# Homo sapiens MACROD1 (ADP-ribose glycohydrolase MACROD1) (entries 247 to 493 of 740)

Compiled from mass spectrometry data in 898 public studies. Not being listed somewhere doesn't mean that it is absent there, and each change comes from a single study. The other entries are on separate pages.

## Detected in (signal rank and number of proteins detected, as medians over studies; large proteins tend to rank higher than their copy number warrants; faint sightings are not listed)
- mammary epithelial and breast cancer cell lines: rank 2000 of 4300 (1 study)
- HBLAK cells: rank 1500 of 2400 (1 study)
- liver endothelial cells: rank 2900 of 8400 (1 study)
- MCF10A cells: rank 2600 of 7200 (5 studies, 860 to 5000)
- HEK293T cells: rank 2400 of 5700 (34 studies, middle half 2100 to 3100)
- KARPAS-45 cells: rank 1800 of 3400 (1 study)
- U937 cells: rank 2300 of 5400 (6 studies, 1100 to 2800)
- skin: rank 2300 of 5300 (2 studies, 2200 to 2400)
- DKFZ-BT66 cells: rank 2400 of 5700 (1 study)
- middle temporal gyrus: rank 1800 of 3200 (1 study)
- ES-2 cells: rank 2200 of 4800 (1 study)
- UPMD2 cells: rank 1800 of 3200 (1 study)
- ovarian tumor: rank 2700 of 7300 (3 studies, 1800 to 3500)
- bone marrow plasma cells: rank 2200 of 4900 (2 studies, 1200 to 3300)
- iPSC-derived cortical neurons: rank 2300 of 5500 (2 studies, 2100 to 2600)
- MDA-MB-231 cells: rank 2300 of 5400 (16 studies, middle half 2100 to 2700)
- LN-229 cells: rank 1700 of 2900 (1 study)
- intestinal organoid monolayers (Homo sapiens with microbial community): rank 2500 of 6300 (1 study)
- Calu-3 cells: rank 2700 of 7400 (2 studies, 2100 to 3400)
- PSN1 cells: rank 3000 of 8900 (1 study)
- CCRF-CEM cells: rank 1900 of 3600 (1 study)
- HepaRG cells: rank 1500 of 2200 (2 studies, 1300 to 1600)
- SW1463 cells: rank 2900 of 8600 (1 study)
- lymphoma cell lines: rank 3000 of 9100 (1 study)
- dorsolateral prefrontal cortex: rank 1700 of 2800 (1 study)
- A431 cells: rank 2800 of 7900 (3 studies, 1100 to 3500)
- mitral valve: rank 1700 of 3000 (1 study)
- LOUCY cells: rank 1900 of 3600 (1 study)
- placental villi: rank 1800 of 3200 (1 study)
- NB4 cells: rank 2200 of 4900 (2 studies, 1800 to 2600)
- CD4+ T cells: rank 2800 of 7700 (2 studies, 1900 to 3700)
- medulloblastoma tumor: rank 2900 of 8300 (1 study)
- peripheral blood leukemia cells: rank 2400 of 5600 (3 studies, 2200 to 2600)
- NCI-H2030 cells: rank 2500 of 6200 (1 study)
- epithelial cells: rank 1700 of 2900 (1 study)
- jejunal mucosa: rank 2600 of 6400 (1 study)
- PL-21 cells: rank 2400 of 5700 (1 study)
- iPSC-derived cardiac cells: rank 2700 of 6800 (1 study)
- sensorimotor cortex: rank 1800 of 3200 (1 study)
- head and neck squamous cell carcinoma tumor: rank 3100 of 9200 (1 study)
- rectal cancer: rank 2000 of 4000 (1 study)
- MOLT-16 cells: rank 1900 of 3400 (1 study)
- HCT116 cells: rank 2500 of 5900 (24 studies, middle half 2000 to 3800)
- aortic endothelial cells: rank 3000 of 8600 (1 study)
- NALM-6 cells: rank 2900 of 8100 (1 study)
- HAP1 cells: rank 2700 of 7100 (11 studies, middle half 2400 to 3400)
- jejunal enteroids: rank 2700 of 6700 (1 study)
- glioblastoma: rank 2600 of 6400 (3 studies, 2300 to 3400)
- low-grade serous ovarian carcinoma cell lines: rank 2400 of 5500 (1 study)
- DKFZ-BT40 cells: rank 2500 of 5600 (1 study)
- NBL-S cells: rank 2100 of 3900 (1 study)
- T-REx-293 cells: rank 3100 of 8900 (1 study)
- iPSC-derived macrophages: rank 3200 of 9100 (1 study)
- peripheral blood leukocytes: rank 2100 of 4100 (1 study)
- prefrontal cortex: rank 3100 of 8500 (1 study)
- diffuse intrinsic pontine glioma cells: rank 1700 of 2600 (1 study)
- Flp-In T-REx 293 cells: rank 3100 of 8300 (1 study)
- SK-N-BE(2)-C cells: rank 2300 of 4700 (1 study)
- OMM2.3 cells: rank 2000 of 3300 (1 study)
- SUIT-2 cells: rank 1700 of 2500 (1 study)
- MV4-11 cells: rank 2900 of 7400 (3 studies, 2700 to 6200)
- peripheral blood AML blasts: rank 2500 of 5500 (1 study)
- AMO-1 cells: rank 2500 of 5300 (1 study)
- CHLA-266 cells: rank 1800 of 2700 (1 study)
- placental villi (Homo sapiens with Zika virus): rank 1900 of 3200 (1 study)
- granulosa cells: rank 2300 of 4600 (3 studies, 2100 to 3400)
- endothelial colony forming cells: rank 3100 of 8300 (1 study)
- transplanted colon organoids: rank 2400 of 4700 (1 study)
- lung tumor: rank 2600 of 5700 (4 studies, 2000 to 3900)
- retinal pigment epithelium: rank 2900 of 7100 (1 study)
- SK-MEL-2 cells: rank 2800 of 6600 (1 study)
- ventricular zone: rank 1800 of 2600 (1 study)
- bone marrow mesenchymal stromal cells: rank 2700 of 5800 (1 study)
- skin organoid epidermis: rank 2900 of 7100 (1 study)
- RD cells (Homo sapiens with Enterovirus A71): rank 1800 of 2600 (1 study)
- MOLT-4 cells: rank 2600 of 5600 (2 studies, 2500 to 2700)
- HaCaT cells (Homo sapiens with Human alphaherpesvirus 1): rank 2700 of 5800 (1 study)
- OV231 cells: rank 3000 of 7200 (1 study)
- Ewing sarcoma xenograft tumors (Homo sapiens with Mus musculus): rank 2600 of 5600 (1 study)
- melanoma: rank 3000 of 7300 (3 studies, 3000 to 3200)
- IMR-32 cells: rank 2000 of 3200 (1 study)
- oral squamous cell carcinoma: rank 2400 of 4600 (1 study)
- coronary artery endothelial cells: rank 2400 of 4700 (3 studies, 1100 to 2400)
- platelets: rank 2200 of 3800 (2 studies, 2100 to 2200)
- LPS141 cells: rank 2900 of 6600 (1 study)
- imBMEP-A cells: rank 2100 of 3500 (1 study)
- 293T cells: rank 2600 of 5400 (2 studies, 2100 to 3100)
- internal thoracic artery endothelial cells: rank 2000 of 3000 (1 study)
- iPSC-derived retinal pigment epithelium: rank 3100 of 7600 (1 study)
- temporal lobe: rank 2200 of 3800 (1 study)
- HUVEC: rank 3300 of 8500 (3 studies, 2600 to 3800)
- cartilage chondrocytes: rank 2000 of 3100 (1 study)
- 293T cells (Homo sapiens with Severe acute respiratory syndrome coronavirus 2): rank 3200 of 7600 (1 study)
- Huh7 cells: rank 3100 of 7500 (8 studies, middle half 2100 to 5200)
- anterior lens capsule: rank 2700 of 5500 (1 study)
- ARPE-19 cells: rank 3300 of 8300 (1 study)
- induced neurons: rank 3000 of 6800 (4 studies, 1700 to 4000)
- SUM159PT cells: rank 2800 of 6000 (4 studies, 2600 to 4100)
- cerebral cortex: rank 2700 of 5500 (4 studies, 1600 to 3200)
- RKO cells: rank 2900 of 6500 (6 studies, 1100 to 4700)
- high-grade glioma: rank 2500 of 4600 (1 study)
- keratinocytes: rank 2400 of 4200 (3 studies, 1200 to 2900)
- pancreatic tumor: rank 3300 of 8200 (2 studies, 2700 to 4000)
- gingival fibroblasts (Homo sapiens with Human alphaherpesvirus 1): rank 2700 of 5200 (1 study)
- colon mucosa: rank 2300 of 3700 (4 studies, 1900 to 2600)
- SET-2 cells: rank 2800 of 5900 (1 study)
- OECM-1 cells: rank 3000 of 6700 (1 study)
- BeWo b30 cells: rank 2400 of 4000 (1 study)
- colon: rank 2500 of 4400 (4 studies, 1600 to 2700)
- lung: rank 2700 of 5300 (6 studies, 1800 to 5700)
- dentate gyrus: rank 2600 of 4900 (1 study)
- iPSC-derived podocytes: rank 2200 of 3400 (1 study)
- jejunal enterocytes: rank 2900 of 6200 (1 study)
- femoral artery: rank 2300 of 3600 (1 study)
- WM239A cells: rank 3200 of 7200 (1 study)
- HepAD38 cells: rank 2500 of 4400 (1 study)
- brainstem organoids: rank 2100 of 3000 (1 study)
- GP2d cells: rank 3100 of 6700 (1 study)
- H4 neuroglioma cells: rank 2200 of 3500 (1 study)
- Caco-2 cells (Homo sapiens with Severe acute respiratory syndrome coronavirus 2): rank 2700 of 5100 (2 studies, 2300 to 3200)
- SNU-C5 cells (Homo sapiens with Escherichia coli): rank 3700 of 9100 (1 study)
- lentoid bodies: rank 3600 of 8700 (1 study)
- A549-ACE2 cells (Homo sapiens with Severe acute respiratory syndrome coronavirus 2): rank 2800 of 5200 (1 study)
- PNT1A cells: rank 2800 of 5300 (1 study)
- temporal cortex: rank 2700 of 4800 (2 studies, 2000 to 3400)
- proximal tubular epithelial cells: rank 3100 of 6400 (1 study)
- motor cortex: rank 2100 of 3000 (1 study)
- pancreatic islets: rank 2600 of 4700 (3 studies, 1900 to 3200)
- MIA PaCa-2 cells: rank 3000 of 6100 (7 studies, 850 to 3700)
- Ramos cells: rank 3200 of 6700 (2 studies, 2500 to 3800)
- OV81.2 cells: rank 3300 of 7200 (1 study)
- MelJuSo cells: rank 2800 of 5000 (2 studies, 2300 to 3300)
- pluripotent stem cell-derived neurons: rank 2500 of 4100 (1 study)
- mesangial cells: rank 3200 of 6800 (1 study)
- iPSC-derived astrocytes: rank 3300 of 6800 (4 studies, 1700 to 4500)
- HUVEC-CS cells: rank 3100 of 5900 (1 study)
- SNU-C5 cells: rank 3600 of 8000 (1 study)
- A549 cells (Homo sapiens with Influenza A virus): rank 3700 of 8800 (2 studies, 3400 to 4100)
- astrocytes: rank 2500 of 4000 (2 studies, 1700 to 3400)
- UM-UC-3 cells: rank 2900 of 5200 (1 study)
- iPSC-derived endothelial cells: rank 3300 of 6700 (1 study)
- pheochromocytoma cells: rank 2400 of 3600 (1 study)
- astrocytes (Homo sapiens with Human immunodeficiency virus 1 with Severe acute respiratory syndrome coronavirus 2): rank 3000 of 5600 (1 study)
- ML-2 cells: rank 3100 of 5800 (1 study)
- tumor: rank 3200 of 6200 (1 study)
- GSC456 glioblastoma stem cells: rank 3400 of 7000 (1 study)
- LM3 cells: rank 3000 of 5300 (1 study)
- HEK293T cells (Homo sapiens with Severe acute respiratory syndrome coronavirus 2): rank 3000 of 5200 (1 study)
- colon goblet cells: rank 3400 of 6800 (1 study)
- endometrium: rank 2600 of 4000 (1 study)
- SK-HEP-1 cells: rank 2500 of 3600 (1 study)
- MDA-MB-415 cells: rank 2600 of 4000 (1 study)
- Huh7 cells (Homo sapiens with Severe acute respiratory syndrome coronavirus 2): rank 3600 of 7600 (1 study)
- MM.1S cells: rank 3100 of 5400 (7 studies, 1600 to 4400)
- HD-MB03 cells: rank 2700 of 4300 (2 studies, 2000 to 3500)
- HK-2 cells (Homo sapiens with Severe acute respiratory syndrome coronavirus 2): rank 2700 of 4300 (1 study)
- ovarian carcinoma: rank 2800 of 4400 (1 study)
- OKF6/TERT1 cells: rank 2700 of 4100 (1 study)
- UT-7 cells: rank 3200 of 5900 (1 study)
- EBC-1 cells: rank 3000 of 5000 (2 studies, 1800 to 4200)
- nasal epithelium ALI culture (Homo sapiens with Severe acute respiratory syndrome coronavirus 2): rank 2800 of 4300 (1 study)
- brainstem: rank 2700 of 4000 (1 study)
- liver sinusoidal endothelial cells: rank 3500 of 6800 (1 study)
- AC16 cells: rank 3400 of 6500 (2 studies, 2600 to 4300)
- dermal fibroblasts: rank 3300 of 5900 (5 studies, 2600 to 3600)
- T24 cells: rank 3800 of 7700 (2 studies, 3700 to 3800)
- HFFF-TERT fibroblasts (Homo sapiens with human cytomegalovirus): rank 3700 of 7300 (1 study)
- tumor pericytes: rank 3200 of 5600 (1 study)
- HEK293 Flp-In cells: rank 4000 of 8400 (1 study)
- HFF-1 cells: rank 2700 of 4000 (1 study)
- nasal epithelium ALI culture: rank 2900 of 4300 (1 study)
- OCI-AML3 cells: rank 2800 of 4100 (1 study)
- 451Lu cells: rank 2800 of 4000 (1 study)
- endothelial cells: rank 2900 of 4300 (1 study)
- synovial membrane: rank 3700 of 7000 (1 study)
- astrocytes (Homo sapiens with Severe acute respiratory syndrome coronavirus 2): rank 3300 of 5600 (1 study)
- KM12 cells: rank 3600 of 6700 (1 study)
- pancreatic duct-like organoids: rank 3200 of 5200 (2 studies, 2600 to 3700)
- Panc-1 cells: rank 3600 of 6600 (5 studies, 2200 to 4100)
- EGI-1 cells: rank 3400 of 5800 (1 study)
- Ishikawa cells: rank 3300 of 5400 (2 studies, 2500 to 4000)
- TEX cells: rank 3700 of 6800 (1 study)
- VL-17A cells: rank 3500 of 6100 (1 study)
- U-87 MG cells: rank 4000 of 7900 (2 studies, 2800 to 5100)
- breast: rank 3600 of 6600 (2 studies, 3500 to 3800)
- NT2-D1 cells: rank 3200 of 5000 (1 study)
- A375R cells: rank 3400 of 5600 (1 study)
- hepatic stellate cells: rank 3600 of 6400 (1 study)
- AC16 cells (Homo sapiens with Severe acute respiratory syndrome coronavirus 2): rank 3000 of 4400 (1 study)
- RS4;11 cells: rank 3500 of 5800 (1 study)
- CD4+ CAR-T cells: rank 3300 of 5100 (1 study)
- sperm: rank 3200 of 5000 (3 studies, 3000 to 4000)
- renal proximal tubular epithelial cells: rank 4000 of 7500 (1 study)
- A2780 cells: rank 4000 of 7600 (2 studies, 3500 to 4500)
- iPSC-derived neuronal cells: rank 4000 of 7600 (1 study)
- iPSC-derived neural cells: rank 4200 of 8300 (1 study)
- iPSC-derived midbrain progenitor cells: rank 3800 of 6700 (1 study)
- RCC4 cells: rank 3700 of 6300 (1 study)
- placenta barrier model: rank 3900 of 7000 (1 study)
- organotypic epidermis: rank 3800 of 6700 (1 study)
- renal proximal tubular epithelial cells (Homo sapiens with BK polyomavirus): rank 4100 of 7500 (1 study)
- fibroblasts (Homo sapiens with human cytomegalovirus): rank 3800 of 6600 (1 study)
- GAMG cells: rank 3900 of 7000 (2 studies, 2900 to 5000)
- A549-ACE2 cells: rank 3600 of 5700 (2 studies, 2800 to 4400)
- CD8+ CAR-T cells: rank 3800 of 6400 (1 study)
- luminal progenitor cells: rank 3600 of 5800 (1 study)
- A-498 cells: rank 4100 of 7400 (1 study)
- foreskin fibroblasts: rank 4100 of 7200 (1 study)
- SNU-423 cells: rank 3900 of 6600 (1 study)
- microglia: rank 4100 of 7200 (1 study)
- mesenchymal stem cells: rank 4000 of 6900 (2 studies, 3800 to 4200)
- pancreatic stroma: rank 3500 of 5300 (1 study)
- memory T cells: rank 3600 of 5500 (1 study)
- DLD-1 cells: rank 4000 of 6600 (3 studies, 3000 to 4200)
- H1299 cells: rank 3800 of 5900 (2 studies, 2600 to 5000)
- A549 cells (Homo sapiens with Influenza B virus): rank 3600 of 5300 (1 study)
- HFFF-TERT fibroblasts (Homo sapiens with Vaccinia virus): rank 4200 of 7200 (1 study)
- JJN-3 cells: rank 4600 of 8400 (1 study)
- U2OS cells: rank 4300 of 7400 (9 studies, middle half 2800 to 4400)
- OCI-AML5 cells: rank 3900 of 5900 (1 study)
- ovarian clear cell carcinoma cells: rank 4000 of 6100 (1 study)
- N/TERT-1 keratinocytes: rank 4200 of 6900 (1 study)
- naive T cells: rank 3700 of 5400 (1 study)
- embryonic stem cells: rank 4800 of 9000 (3 studies, 4200 to 6300)
- A549 cells: rank 4400 of 7400 (11 studies, middle half 3800 to 5100)
- osteosarcoma cells: rank 4300 of 7100 (1 study)
- dermal microvascular endothelial cells: rank 4100 of 6500 (1 study)
- HFFF2 cells: rank 4200 of 6700 (1 study)
- cancer cell lines: rank 4200 of 6600 (1 study)
- SK-MEL-147 cells: rank 4600 of 8000 (1 study)
- trophectoderm-like cells: rank 4800 of 8600 (1 study)
- HFFF-TERT fibroblasts (Homo sapiens with Human betaherpesvirus 5): rank 4600 of 7800 (1 study)
- iPSC-derived astrocytes (Homo sapiens with JC polyomavirus): rank 4500 of 7600 (1 study)
- induced pluripotent stem cells: rank 4600 of 7800 (11 studies, middle half 3200 to 5400)
- 2-cell embryo: rank 4100 of 6100 (1 study)
- Ewing sarcoma cells: rank 4500 of 7300 (1 study)
- 1321N1 cells: rank 5500 of 11000 (1 study)
- HFFF-TERT fibroblasts: rank 4400 of 7000 (1 study)
- KBM-7 cells: rank 4600 of 7500 (1 study)
- KCNR cells: rank 4900 of 8700 (1 study)
- fibroblasts (Homo sapiens with Human betaherpesvirus 5): rank 4400 of 6900 (1 study)
- MRC-5 cells (Homo sapiens with Simian adenovirus Y25 with Severe acute respiratory syndrome coronavirus 2): rank 4100 of 5900 (1 study)
- embryoid bodies: rank 4500 of 7200 (1 study)
- HT-1080 cells: rank 4900 of 8500 (2 studies, 4600 to 5300)
- MRC-5 cells: rank 4100 of 5900 (1 study)
- D283 Med cells: rank 5300 of 9600 (1 study)
- BT-20 cells: rank 4900 of 8100 (1 study)